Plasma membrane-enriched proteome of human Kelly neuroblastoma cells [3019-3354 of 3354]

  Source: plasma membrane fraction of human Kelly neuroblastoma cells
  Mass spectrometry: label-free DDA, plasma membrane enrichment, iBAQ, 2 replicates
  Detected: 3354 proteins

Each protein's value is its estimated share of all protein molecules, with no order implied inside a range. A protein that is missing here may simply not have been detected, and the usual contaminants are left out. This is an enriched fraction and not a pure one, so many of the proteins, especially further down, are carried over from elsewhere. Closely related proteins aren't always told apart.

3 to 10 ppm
{"gene": "ABCF3", "description": "ATP-binding cassette sub-family F member 3"}
{"gene": "ADAM12", "description": "Disintegrin and metalloproteinase domain-containing protein 12"}
{"gene": "ADGRG1", "description": "Adhesion G-protein coupled receptor G1"}
{"gene": "ANKIB1", "description": "Ankyrin repeat and IBR domain-containing protein 1"}
{"gene": "ANKRD28", "description": "Serine/threonine-protein phosphatase 6 regulatory ankyrin repeat subunit A"}
{"gene": "ARMC9", "description": "LisH domain-containing protein ARMC9"}
{"gene": "ARSA", "description": "Arylsulfatase A"}
{"gene": "ASCC3", "description": "Activating signal cointegrator 1 complex subunit 3"}
{"gene": "ASPHD2", "description": "Aspartate beta-hydroxylase domain-containing protein 2"}
{"gene": "ATF6", "description": "Cyclic AMP-dependent transcription factor ATF-6 alpha"}
{"gene": "BAZ1B", "description": "Tyrosine-protein kinase BAZ1B"}
{"gene": "CABLES2", "description": "CDK5 and ABL1 enzyme substrate 2"}
{"gene": "CDV3", "description": "Protein CDV3 homolog"}
{"gene": "CEP97", "description": "Centrosomal protein of 97 kDa"}
{"gene": "CHERP", "description": "Calcium homeostasis endoplasmic reticulum protein"}
{"gene": "CIP2A", "description": "Protein CIP2A"}
{"gene": "CLPP", "description": "ATP-dependent Clp protease proteolytic subunit, mitochondrial"}
{"gene": "CNOT10", "description": "CCR4-NOT transcription complex subunit 10"}
{"gene": "CPNE2", "description": "Copine-2"}
{"gene": "DDX55", "description": "ATP-dependent RNA helicase DDX55"}
{"gene": "DHX29", "description": "ATP-dependent RNA helicase DHX29"}
{"gene": "DHX33", "description": "ATP-dependent RNA helicase DHX33"}
{"gene": "DHX57", "description": "Putative ATP-dependent RNA helicase DHX57"}
{"gene": "DIP2B", "description": "Disco-interacting protein 2 homolog B"}
{"gene": "DNMT3A", "description": "DNA (cytosine-5)-methyltransferase 3A"}
{"gene": "DPYSL4", "description": "Dihydropyrimidinase-related protein 4"}
{"gene": "EFCAB14", "description": "EF-hand calcium-binding domain-containing protein 14"}
{"gene": "EPPK1", "description": "Epiplakin"}
{"gene": "GATAD2B", "description": "Transcriptional repressor p66-beta"}
{"gene": "GCLM", "description": "Glutamate--cysteine ligase regulatory subunit"}
{"gene": "GEMIN4", "description": "Gem-associated protein 4"}
{"gene": "GFM2", "description": "Ribosome-releasing factor 2, mitochondrial"}
{"gene": "GMPPB", "description": "Mannose-1-phosphate guanylyltransferase catalytic subunit beta"}
{"gene": "GPR158", "description": "Metabotropic glycine receptor"}
{"gene": "GRM8", "description": "Metabotropic glutamate receptor 8"}
{"gene": "HELLS", "description": "Lymphoid-specific helicase"}
{"gene": "HLTF", "description": "Helicase-like transcription factor"}
{"gene": "IDH3B", "description": "Isocitrate dehydrogenase [NAD] subunit beta, mitochondrial"}
{"gene": "IFIT5", "description": "Interferon-induced protein with tetratricopeptide repeats 5"}
{"gene": "INTS7", "description": "Integrator complex subunit 7"}
{"gene": "KCNB1", "description": "Potassium voltage-gated channel subfamily B member 1"}
{"gene": "LARS2", "description": "Leucine--tRNA ligase, mitochondrial"}
{"gene": "LAS1L", "description": "Ribosomal biogenesis protein LAS1L"}
{"gene": "LMTK2", "description": "Serine/threonine-protein kinase LMTK2"}
{"gene": "LPP", "description": "Lipoma-preferred partner"}
{"gene": "MCUR1", "description": "Mitochondrial calcium uniporter regulator 1"}
{"gene": "MTMR4", "description": "Phosphatidylinositol-3,5-bisphosphate 3-phosphatase MTMR4"}
{"gene": "MTMR6", "description": "Phosphatidylinositol-3,5-bisphosphate 3-phosphatase MTMR6"}
{"gene": "MTOR", "description": "Serine/threonine-protein kinase mTOR"}
{"gene": "MTPAP", "description": "Poly(A) RNA polymerase, mitochondrial"}
{"gene": "NEDD4L", "description": "E3 ubiquitin-protein ligase NEDD4-like"}
{"gene": "NFASC", "description": "Neurofascin"}
{"gene": "NOL6", "description": "Nucleolar protein 6"}
{"gene": "NPR2", "description": "Atrial natriuretic peptide receptor 2"}
{"gene": "NRDC", "description": "Nardilysin"}
{"gene": "NUMBL", "description": "Numb-like protein"}
{"gene": "NUP50", "description": "Nuclear pore complex protein Nup50"}
{"gene": "PELO", "description": "Protein pelota homolog"}
{"gene": "PEX13", "description": "Peroxisomal membrane protein PEX13"}
{"gene": "PHAF1", "description": "Phagosome assembly factor 1"}
{"gene": "PLS1", "description": "Plastin-1"}
{"gene": "PMS2", "description": "Mismatch repair endonuclease PMS2"}
{"gene": "POLA2", "description": "DNA polymerase alpha subunit B"}
{"gene": "POLR2A", "description": "DNA-directed RNA polymerase II subunit RPB1"}
{"gene": "PPIL4", "description": "Peptidyl-prolyl cis-trans isomerase-like 4"}
{"gene": "PPP2R1B", "description": "Serine/threonine-protein phosphatase 2A 65 kDa regulatory subunit A beta isoform"}
{"gene": "PPP6R1", "description": "Serine/threonine-protein phosphatase 6 regulatory subunit 1"}
{"gene": "PPP6R2", "description": "Serine/threonine-protein phosphatase 6 regulatory subunit 2"}
{"gene": "PTPN23", "description": "Tyrosine-protein phosphatase non-receptor type 23"}
{"gene": "QSOX1", "description": "Sulfhydryl oxidase 1"}
{"gene": "RABGAP1", "description": "Rab GTPase-activating protein 1"}
{"gene": "RAF1", "description": "RAF proto-oncogene serine/threonine-protein kinase"}
{"gene": "RBM15", "description": "RNA-binding protein 15"}
{"gene": "RNF114", "description": "E3 ubiquitin-protein ligase RNF114"}
{"gene": "RPAP3", "description": "RNA polymerase II-associated protein 3"}
{"gene": "SART1", "description": "U4/U6.U5 tri-snRNP-associated protein 1"}
{"gene": "SCYL2", "description": "SCY1-like protein 2"}
{"gene": "SEC24A", "description": "Protein transport protein Sec24A"}
{"gene": "SH3GLB2", "description": "Endophilin-B2"}
{"gene": "SIRPA/SIRPB1", "description": "Tyrosine-protein phosphatase non-receptor type substrate 1"}
{"gene": "SLC47A1", "description": "Multidrug and toxin extrusion protein 1"}
{"gene": "SLITRK5", "description": "SLIT and NTRK-like protein 5"}
{"gene": "SNW1", "description": "SNW domain-containing protein 1"}
{"gene": "SON", "description": "Protein SON"}
{"gene": "SPART", "description": "Spartin"}
{"gene": "SRGAP3", "description": "SLIT-ROBO Rho GTPase-activating protein 3"}
{"gene": "SUPT5H", "description": "Transcription elongation factor SPT5"}
{"gene": "SYAP1", "description": "Synapse-associated protein 1"}
{"gene": "TBP", "description": "TATA-box-binding protein"}
{"gene": "TCF25", "description": "Ribosome quality control complex subunit TCF25"}
{"gene": "THADA", "description": "tRNA (32-2'-O)-methyltransferase regulator THADA"}
{"gene": "TMEM219", "description": "Insulin-like growth factor-binding protein 3 receptor"}
{"gene": "TRIM13", "description": "E3 ubiquitin-protein ligase TRIM13"}
{"gene": "TTI1", "description": "TELO2-interacting protein 1 homolog"}
{"gene": "TXLNA", "description": "Alpha-taxilin"}
{"gene": "UBXN7", "description": "UBX domain-containing protein 7"}
{"gene": "USP10", "description": "Ubiquitin carboxyl-terminal hydrolase 10"}
{"gene": "VPS33B", "description": "Vacuolar protein sorting-associated protein 33B"}
{"gene": "VPS41", "description": "Vacuolar protein sorting-associated protein 41 homolog"}
{"gene": "VWA8", "description": "von Willebrand factor A domain-containing protein 8"}
{"gene": "WDR36", "description": "WD repeat-containing protein 36"}
{"gene": "WDR7", "description": "WD repeat-containing protein 7"}
{"gene": "XKR5", "description": "XK-related protein 5"}
{"gene": "XPO6", "description": "Exportin-6"}
{"gene": "XRCC1", "description": "DNA repair protein XRCC1"}
{"gene": "XRN2", "description": "5'-3' exoribonuclease 2"}

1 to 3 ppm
{"gene": "ACADSB", "description": "Short/branched chain specific acyl-CoA dehydrogenase, mitochondrial"}
{"gene": "ACAP2", "description": "Arf-GAP with coiled-coil, ANK repeat and PH domain-containing protein 2"}
{"gene": "ADGRA3", "description": "Adhesion G protein-coupled receptor A3"}
{"gene": "ADGRB1", "description": "Adhesion G protein-coupled receptor B1"}
{"gene": "ALDH1L2", "description": "Mitochondrial 10-formyltetrahydrofolate dehydrogenase"}
{"gene": "ANGEL1", "description": "Protein angel homolog 1"}
{"gene": "ANKHD1", "description": "Ankyrin repeat and KH domain-containing protein 1"}
{"gene": "ARFGEF2", "description": "Brefeldin A-inhibited guanine nucleotide-exchange protein 2"}
{"gene": "ARIH2", "description": "E3 ubiquitin-protein ligase ARIH2"}
{"gene": "BAG3", "description": "BAG family molecular chaperone regulator 3"}
{"gene": "BAZ1A", "description": "Bromodomain adjacent to zinc finger domain protein 1A"}
{"gene": "BIRC6", "description": "Dual E2 ubiquitin-conjugating enzyme/E3 ubiquitin-protein ligase BIRC6"}
{"gene": "BLTP2", "description": "Bridge-like lipid transfer protein family member 2"}
{"gene": "BTAF1", "description": "TATA-binding protein-associated factor 172"}
{"gene": "CAMK1D", "description": "Calcium/calmodulin-dependent protein kinase type 1D"}
{"gene": "CAPN7", "description": "Calpain-7"}
{"gene": "CARMIL1", "description": "F-actin-uncapping protein LRRC16A"}
{"gene": "CASD1", "description": "N-acetylneuraminate (7)9-O-acetyltransferase"}
{"gene": "CDK11A/CDK11B", "description": "Cyclin-dependent kinase 11A"}
{"gene": "CEP170", "description": "Centrosomal protein of 170 kDa"}
{"gene": "CGN", "description": "Cingulin"}
{"gene": "CHAF1B", "description": "Chromatin assembly factor 1 subunit B"}
{"gene": "CHSY1", "description": "Chondroitin sulfate synthase 1"}
{"gene": "CKAP2", "description": "Cytoskeleton-associated protein 2"}
{"gene": "CLASP2", "description": "CLIP-associating protein 2"}
{"gene": "COL6A3", "description": "Collagen alpha-3(VI) chain"}
{"gene": "COL6A6", "description": "Collagen alpha-6(VI) chain"}
{"gene": "CREBBP", "description": "CREB-binding protein"}
{"gene": "CRYBG3", "description": "Very large A-kinase anchor protein"}
{"gene": "CSNK1D", "description": "Casein kinase I isoform delta"}
{"gene": "CTNND2", "description": "Catenin delta-2"}
{"gene": "DAGLA", "description": "Diacylglycerol lipase-alpha"}
{"gene": "DBT", "description": "Lipoamide acyltransferase component of branched-chain alpha-keto acid dehydrogenase complex, mitochondrial"}
{"gene": "DCP1A", "description": "mRNA-decapping enzyme 1A"}
{"gene": "DDX10", "description": "Probable ATP-dependent RNA helicase DDX10"}
{"gene": "DDX28", "description": "Probable ATP-dependent RNA helicase DDX28"}
{"gene": "DENND10P1/DENND10", "description": "Putative DENN domain-containing protein 10 B"}
{"gene": "DEPDC1B", "description": "DEP domain-containing protein 1B"}
{"gene": "DPCD", "description": "Protein DPCD"}
{"gene": "DPP9", "description": "Dipeptidyl peptidase 9"}
{"gene": "EFL1", "description": "Elongation factor-like GTPase 1"}
{"gene": "EPHX2", "description": "Bifunctional epoxide hydrolase 2"}
{"gene": "ERAL1", "description": "GTPase Era, mitochondrial"}
{"gene": "ERCC6L", "description": "DNA excision repair protein ERCC-6-like"}
{"gene": "EXOC6", "description": "Exocyst complex component 6"}
{"gene": "FANCD2", "description": "Fanconi anemia group D2 protein"}
{"gene": "FANCI", "description": "Fanconi anemia group I protein"}
{"gene": "FBXL4", "description": "F-box/LRR-repeat protein 4"}
{"gene": "FBXO41", "description": "F-box only protein 41"}
{"gene": "FKTN", "description": "Ribitol-5-phosphate transferase FKTN"}
{"gene": "FOXRED2", "description": "FAD-dependent oxidoreductase domain-containing protein 2"}
{"gene": "FRAS1", "description": "Extracellular matrix organizing protein FRAS1"}
{"gene": "FTSJ1", "description": "tRNA (cytidine(32)/guanosine(34)-2'-O)-methyltransferase"}
{"gene": "FUT11", "description": "GDP-fucose protein O-fucosyltransferase 4"}
{"gene": "GABRA5", "description": "Gamma-aminobutyric acid receptor subunit alpha-5"}
{"gene": "GLDC", "description": "Glycine dehydrogenase (decarboxylating), mitochondrial"}
{"gene": "GLE1", "description": "mRNA export factor GLE1"}
{"gene": "GLYR1", "description": "Cytokine-like nuclear factor N-PAC"}
{"gene": "GNPTAB", "description": "N-acetylglucosamine-1-phosphotransferase subunits alpha/beta"}
{"gene": "GRSF1", "description": "G-rich sequence factor 1"}
{"gene": "GTF3C3", "description": "General transcription factor 3C polypeptide 3"}
{"gene": "GUCY1A2", "description": "Guanylate cyclase soluble subunit alpha-2"}
{"gene": "GUCY1B1", "description": "Guanylate cyclase soluble subunit beta-1"}
{"gene": "GYS1", "description": "Glycogen [starch] synthase, muscle"}
{"gene": "HEATR5B", "description": "HEAT repeat-containing protein 5B"}
{"gene": "HEATR6", "description": "HEAT repeat-containing protein 6"}
{"gene": "HERC2", "description": "E3 ubiquitin-protein ligase HERC2"}
{"gene": "HYCC2", "description": "Hyccin 2"}
{"gene": "IFT172", "description": "Intraflagellar transport protein 172 homolog"}
{"gene": "ITPK1", "description": "Inositol-tetrakisphosphate 1-kinase"}
{"gene": "KAT7", "description": "Histone acetyltransferase KAT7"}
{"gene": "KIAA1217", "description": "Sickle tail protein homolog"}
{"gene": "KIF23", "description": "Kinesin-like protein KIF23"}
{"gene": "KIFC1", "description": "Kinesin-like protein KIFC1"}
{"gene": "KIRREL2", "description": "Kin of IRRE-like protein 2"}
{"gene": "LRIG2", "description": "Leucine-rich repeats and immunoglobulin-like domains protein 2"}
{"gene": "LRP5", "description": "Low-density lipoprotein receptor-related protein 5"}
{"gene": "MAGI1", "description": "Membrane-associated guanylate kinase, WW and PDZ domain-containing protein 1"}
{"gene": "MAP4K5", "description": "Mitogen-activated protein kinase kinase kinase kinase 5"}
{"gene": "MAP6", "description": "Microtubule-associated protein 6"}
{"gene": "MAP7D2", "description": "MAP7 domain-containing protein 2"}
{"gene": "MARK2", "description": "Serine/threonine-protein kinase MARK2"}
{"gene": "MCAT", "description": "Malonyl-CoA-acyl carrier protein transacylase, mitochondrial"}
{"gene": "MIB1", "description": "E3 ubiquitin-protein ligase MIB1"}
{"gene": "MPRIP", "description": "Myosin phosphatase Rho-interacting protein"}
{"gene": "MRE11", "description": "Double-strand break repair protein MRE11"}
{"gene": "MTCL2", "description": "Microtubule cross-linking factor 2"}
{"gene": "MTF2", "description": "Metal-response element-binding transcription factor 2"}
{"gene": "MTMR1", "description": "Phosphatidylinositol-3-phosphate phosphatase MTMR1"}
{"gene": "MYLK", "description": "Myosin light chain kinase, smooth muscle"}
{"gene": "MYO5B", "description": "Unconventional myosin-Vb"}
{"gene": "NAV1", "description": "Neuron navigator 1"}
{"gene": "NDUFAF7", "description": "Protein arginine methyltransferase NDUFAF7, mitochondrial"}
{"gene": "NELFB", "description": "Negative elongation factor B"}
{"gene": "NELL2", "description": "Protein kinase C-binding protein NELL2"}
{"gene": "NEMF", "description": "Ribosome quality control complex subunit NEMF"}
{"gene": "NFKB1", "description": "Nuclear factor NF-kappa-B p105 subunit"}
{"gene": "NIF3L1", "description": "NIF3-like protein 1"}
{"gene": "NOP14", "description": "Nucleolar protein 14"}
{"gene": "NOS1AP", "description": "Carboxyl-terminal PDZ ligand of neuronal nitric oxide synthase protein"}
{"gene": "NRXN2", "description": "Neurexin-2"}
{"gene": "NUP98", "description": "Nuclear pore complex protein Nup98-Nup96"}
{"gene": "OBSL1", "description": "Obscurin-like protein 1"}
{"gene": "ORC5", "description": "Origin recognition complex subunit 5"}
{"gene": "OSBPL6", "description": "Oxysterol-binding protein-related protein 6"}
{"gene": "PALD1", "description": "Paladin"}
{"gene": "PCCB", "description": "Propionyl-CoA carboxylase beta chain, mitochondrial"}
{"gene": "PCNX1", "description": "Pecanex-like protein 1"}
{"gene": "PCNX3", "description": "Pecanex-like protein 3"}
{"gene": "PDE3B", "description": "cGMP-inhibited 3',5'-cyclic phosphodiesterase 3B"}
{"gene": "PIGN", "description": "GPI ethanolamine phosphate transferase 1"}
{"gene": "PKN2", "description": "Serine/threonine-protein kinase N2"}
{"gene": "PLCG1", "description": "1-phosphatidylinositol 4,5-bisphosphate phosphodiesterase gamma-1"}
{"gene": "PLEKHA7", "description": "Pleckstrin homology domain-containing family A member 7"}
{"gene": "POLD1", "description": "DNA polymerase delta catalytic subunit"}
{"gene": "POLR1B", "description": "DNA-directed RNA polymerase I subunit RPA2"}
{"gene": "POMT1", "description": "Protein O-mannosyl-transferase 1"}
{"gene": "PPFIA2", "description": "Liprin-alpha-2"}
{"gene": "PPIP5K1", "description": "Inositol hexakisphosphate and diphosphoinositol-pentakisphosphate kinase 1"}
{"gene": "PPP4R1", "description": "Serine/threonine-protein phosphatase 4 regulatory subunit 1"}
{"gene": "PRAME", "description": "Melanoma antigen preferentially expressed in tumors"}
{"gene": "PRKAB2", "description": "5'-AMP-activated protein kinase subunit beta-2"}
{"gene": "PRRC2A", "description": "Protein PRRC2A"}
{"gene": "PTPN12", "description": "Tyrosine-protein phosphatase non-receptor type 12"}
{"gene": "PUS1", "description": "Pseudouridylate synthase 1 homolog"}
{"gene": "RAD50", "description": "DNA repair protein RAD50"}
{"gene": "RANBP9", "description": "Ran-binding protein 9"}
{"gene": "RBM10", "description": "RNA-binding protein 10"}
{"gene": "RBM34", "description": "RNA-binding protein 34"}
{"gene": "RELN", "description": "Reelin"}
{"gene": "RHPN2", "description": "Rhophilin-2"}
{"gene": "RIF1", "description": "Telomere-associated protein RIF1"}
{"gene": "RPAP1", "description": "RNA polymerase II-associated protein 1"}
{"gene": "RPUSD3", "description": "Mitochondrial mRNA pseudouridine synthase RPUSD3"}
{"gene": "RUNDC1", "description": "RUN domain-containing protein 1"}
{"gene": "SACS", "description": "Sacsin"}
{"gene": "SEMA4F", "description": "Semaphorin-4F"}
{"gene": "SH3PXD2B", "description": "SH3 and PX domain-containing protein 2B"}
{"gene": "SMAP2", "description": "Stromal membrane-associated protein 2"}
{"gene": "SMG9", "description": "Nonsense-mediated mRNA decay factor SMG9"}
{"gene": "SNAP91", "description": "Clathrin coat assembly protein AP180"}
{"gene": "SNX13", "description": "Sorting nexin-13"}
{"gene": "SRRM2", "description": "Serine/arginine repetitive matrix protein 2"}
{"gene": "STAG2", "description": "Cohesin subunit SA-2"}
{"gene": "STRADB", "description": "STE20-related kinase adapter protein beta"}
{"gene": "STRIP1", "description": "Striatin-interacting protein 1"}
{"gene": "STXBP5L", "description": "Syntaxin-binding protein 5-like"}
{"gene": "SUOX", "description": "Sulfite oxidase, mitochondrial"}
{"gene": "TACC2", "description": "Transforming acidic coiled-coil-containing protein 2"}
{"gene": "TANC1", "description": "Protein TANC1"}
{"gene": "TARS2", "description": "Threonine--tRNA ligase, mitochondrial"}
{"gene": "TBK1", "description": "Serine/threonine-protein kinase TBK1"}
{"gene": "TCAF1", "description": "TRPM8 channel-associated factor 1"}
{"gene": "TCP11L1", "description": "T-complex protein 11-like protein 1"}
{"gene": "TENM2", "description": "Teneurin-2"}
{"gene": "THUMPD1", "description": "THUMP domain-containing protein 1"}
{"gene": "TMC6", "description": "Transmembrane channel-like protein 6"}
{"gene": "TMEM130", "description": "Transmembrane protein 130"}
{"gene": "TMEM131", "description": "Transmembrane protein 131"}
{"gene": "TMEM67", "description": "Meckelin"}
{"gene": "TMTC4", "description": "Protein O-mannosyl-transferase TMTC4"}
{"gene": "TNIK", "description": "TRAF2 and NCK-interacting protein kinase"}
{"gene": "TPR", "description": "Nucleoprotein TPR"}
{"gene": "TPX2", "description": "Targeting protein for Xklp2"}
{"gene": "TRAF7", "description": "E3 ubiquitin-protein ligase TRAF7"}
{"gene": "TRIOBP", "description": "TRIO and F-actin-binding protein"}
{"gene": "TRMT1", "description": "tRNA (guanine(26)-N(2))-dimethyltransferase"}
{"gene": "TRMT2A", "description": "tRNA (uracil-5-)-methyltransferase homolog A"}
{"gene": "TSC2", "description": "Tuberin"}
{"gene": "TSR1", "description": "Pre-rRNA-processing protein TSR1 homolog"}
{"gene": "TUBGCP4", "description": "Gamma-tubulin complex component 4"}
{"gene": "TXNDC16", "description": "Thioredoxin domain-containing protein 16"}
{"gene": "UBR1", "description": "E3 ubiquitin-protein ligase UBR1"}
{"gene": "UFD1", "description": "Ubiquitin recognition factor in ER-associated degradation protein 1"}
{"gene": "UGGT2", "description": "UDP-glucose:glycoprotein glucosyltransferase 2"}
{"gene": "USP13", "description": "Ubiquitin carboxyl-terminal hydrolase 13"}
{"gene": "USP54", "description": "Ubiquitin carboxyl-terminal hydrolase 54"}
{"gene": "USP9X", "description": "Ubiquitin carboxyl-terminal hydrolase 9X"}
{"gene": "VPS8", "description": "Vacuolar protein sorting-associated protein 8 homolog"}
{"gene": "WDR59", "description": "GATOR2 complex protein WDR59"}
{"gene": "WWP2", "description": "NEDD4-like E3 ubiquitin-protein ligase WWP2"}
{"gene": "XYLT2", "description": "Xylosyltransferase 2"}
{"gene": "ZC3H11A", "description": "Zinc finger CCCH domain-containing protein 11A"}
{"gene": "ZFYVE9", "description": "Zinc finger FYVE domain-containing protein 9"}

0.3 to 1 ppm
{"symbol": "ACOT2/ACOT1", "name": "Acyl-coenzyme A thioesterase 2, mitochondrial"}
{"symbol": "AHCTF1", "name": "Protein ELYS"}
{"symbol": "ASPM", "name": "Abnormal spindle-like microcephaly-associated protein"}
{"symbol": "BSN", "name": "Protein bassoon"}
{"symbol": "CACNA1B", "name": "Voltage-dependent N-type calcium channel subunit alpha-1B"}
{"symbol": "CAMSAP2", "name": "Calmodulin-regulated spectrin-associated protein 2"}
{"symbol": "CCDC88C", "name": "Protein Daple"}
{"symbol": "CLUH", "name": "Clustered mitochondria protein homolog"}
{"symbol": "COIL", "name": "Coilin"}
{"symbol": "COL4A2", "name": "Collagen alpha-2(IV) chain"}
{"symbol": "DOCK4", "name": "Dedicator of cytokinesis protein 4"}
{"symbol": "FHOD1", "name": "FH1/FH2 domain-containing protein 1"}
{"symbol": "INTS3", "name": "Integrator complex subunit 3"}
{"symbol": "KDM3B", "name": "Lysine-specific demethylase 3B"}
{"symbol": "KIAA2012", "name": "Uncharacterized protein KIAA2012"}
{"symbol": "KIF13B", "name": "Kinesin-like protein KIF13B"}
{"symbol": "KIF14", "name": "Kinesin-like protein KIF14"}
{"symbol": "LRBA", "name": "Lipopolysaccharide-responsive and beige-like anchor protein"}
{"symbol": "LTN1", "name": "E3 ubiquitin-protein ligase listerin"}
{"symbol": "MARF1", "name": "Meiosis regulator and mRNA stability factor 1"}
{"symbol": "MKLN1", "name": "Muskelin"}
{"symbol": "NOA1", "name": "Nitric oxide-associated protein 1"}
{"symbol": "POLR3A", "name": "DNA-directed RNA polymerase III subunit RPC1"}
{"symbol": "PRIM2", "name": "DNA primase large subunit"}
{"symbol": "PRRC2C", "name": "Protein PRRC2C"}
{"symbol": "PYGM", "name": "Glycogen phosphorylase, muscle form"}
{"symbol": "RALGAPA1", "name": "Ral GTPase-activating protein subunit alpha-1"}
{"symbol": "RAPGEF6", "name": "Rap guanine nucleotide exchange factor 6"}
{"symbol": "RNF19A", "name": "E3 ubiquitin-protein ligase RNF19A"}
{"symbol": "RSF1", "name": "Remodeling and spacing factor 1"}
{"symbol": "SBF2", "name": "Myotubularin-related protein 13"}
{"symbol": "SCYL1", "name": "N-terminal kinase-like protein"}
{"symbol": "SUZ12", "name": "Polycomb protein SUZ12"}
{"symbol": "TIMELESS", "name": "Protein timeless homolog"}
{"symbol": "TRIM24", "name": "Transcription intermediary factor 1-alpha"}
{"symbol": "TTC27", "name": "Tetratricopeptide repeat protein 27"}
{"symbol": "TTC28", "name": "Tetratricopeptide repeat protein 28"}
{"symbol": "TTK", "name": "Dual specificity protein kinase TTK"}
{"symbol": "TTN", "name": "Titin"}
{"symbol": "VCAN", "name": "Versican core protein"}
{"symbol": "WDHD1", "name": "WD repeat and HMG-box DNA-binding protein 1"}
{"symbol": "XPNPEP3", "name": "Xaa-Pro aminopeptidase 3"}

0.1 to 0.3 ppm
{"symbol": "BLTP1", "protein": "Bridge-like lipid transfer protein family member 1"}
{"symbol": "CIT", "protein": "Citron Rho-interacting kinase"}
{"symbol": "DIAPH3", "protein": "Protein diaphanous homolog 3"}
{"symbol": "DYNC2H1", "protein": "Cytoplasmic dynein 2 heavy chain 1"}